## Rattus norvegicus Pln – Phospholamban

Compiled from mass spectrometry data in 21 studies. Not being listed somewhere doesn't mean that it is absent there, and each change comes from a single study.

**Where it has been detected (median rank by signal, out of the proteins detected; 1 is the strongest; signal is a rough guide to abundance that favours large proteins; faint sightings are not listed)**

- heart left ventricle: no. 230 of 3300 (2 studies, 230 to 240)
- heart: no. 340 of 4100 (10 studies, middle half 270 to 560)
- heart ventricle: no. 260 of 2100 (1 study)
- left ventricle: no. 560 of 5400 (1 study)
- cardiomyocytes: no. 810 of 3500 (4 studies, 98 to 3500)
- right ventricle: no. 790 of 3200 (2 studies, 220 to 1400)
- left atrium: no. 1600 of 5600 (1 study)
- right atrium: no. 2300 of 5700 (1 study)

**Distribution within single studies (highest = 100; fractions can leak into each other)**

- left ventricle 100, right ventricle 23, left atrium 13, right atrium 8
- heart 100

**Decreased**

- Tbx18 transduction vs GFP transduction — neonatal rat ventricular myocytes in culture — 1.8x (n=5)

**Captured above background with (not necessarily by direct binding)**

- PDE3A1-mCherry pull-down vs mCherry alone — RFP-Trap pull-downs from neonatal rat ventricular myocytes — quantified only in PDE3A1 bait (n=3)

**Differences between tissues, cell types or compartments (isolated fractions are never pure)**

- cardiac fibroblasts vs cardiomyocytes — Rattus norvegicus — quantified only in cardiomyocytes (n=3)
- left atrium vs left ventricle — heart tissue of rats — 6x lower (n=3)
- right atrium vs right ventricle — heart tissue of rats — 2.9x lower (n=3)
- skeletal muscle vs heart — Rattus norvegicus — quantified only in heart (n=8, technical repeats)